Fmo3 (Flavin-containing monooxygenase 3) in Rattus norvegicus

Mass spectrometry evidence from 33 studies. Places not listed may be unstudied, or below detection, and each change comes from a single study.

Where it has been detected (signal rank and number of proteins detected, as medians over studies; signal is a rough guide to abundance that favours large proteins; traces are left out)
- liver  no. 300 of 3000 (14 studies, middle half 260 to 480)
- primary hepatocytes  no. 270 of 2200 (1 study)
- kidney  no. 390 of 4000 (6 studies, 260 to 530)
- kidney tubules  no. 650 of 5900 (1 study)
- glomerulus  no. 670 of 6200 (1 study)
- bone marrow mesenchymal stromal cells  no. 1200 of 7300 (1 study)
- lung  no. 1100 of 5100 (3 studies, 1000 to 1200)
- submandibular gland  no. 1600 of 4700 (1 study)
- cardiomyocyte-neuron co-culture  no. 1300 of 2500 (1 study)
- left atrium  no. 2500 of 5600 (1 study)
- right atrium  no. 2700 of 5700 (1 study)
- heart left ventricle  no. 2100 of 3400 (1 study)
- right ventricle  no. 2800 of 5300 (1 study)
- heart  no. 2800 of 5300 (4 studies, 1800 to 3400)
- prostate  no. 2500 of 3900 (1 study)
- spinal cord  no. 3400 of 6900 (2 studies, 2500 to 4300)
- left ventricle  no. 3100 of 5400 (1 study)
- testis  no. 3500 of 5600 (1 study)
- neurointermediate lobe of pituitary  no. 4500 of 7800 (1 study)

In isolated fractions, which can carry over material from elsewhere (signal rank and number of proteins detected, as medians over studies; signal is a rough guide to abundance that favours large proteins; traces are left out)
- liver, microsomes  no. 130 of 5400 (1 study)

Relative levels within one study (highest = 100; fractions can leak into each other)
- liver 100, kidney 69, lung 11, testis 2, down to heart 2
- kidney 100, lung 17, testis 4

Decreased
- cerebral arteries of spontaneously hypertensive rats vs cerebral arteries of Wistar Kyoto rats; spontaneously hypertensive vs normotensive Wistar Kyoto rats at 30 weeks: 1.8× (n=4)
- liver of rats; ZSF1 obese HFpEF vs WKY control: 1.7× (n=5)

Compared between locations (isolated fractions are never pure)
- Rattus norvegicus; brain vs liver: quantified only in liver (n=3)
- Rattus norvegicus; kidney vs lung: 7× higher (n=8, technical repeats)
- Rattus norvegicus; kidney vs liver: 1.9× lower (n=3)
- heart tissue of rats; left atrium vs left ventricle: 1.9× higher (n=3)
- Rattus norvegicus; liver vs brain: 5.7× higher (n=8, technical repeats)
- Rattus norvegicus; lung vs kidney: 6.3× lower (n=4)
- Rattus norvegicus; testis vs liver, both fresh frozen: 19× lower (n=4)
- Rattus norvegicus; testis vs kidney: 25× lower (n=4)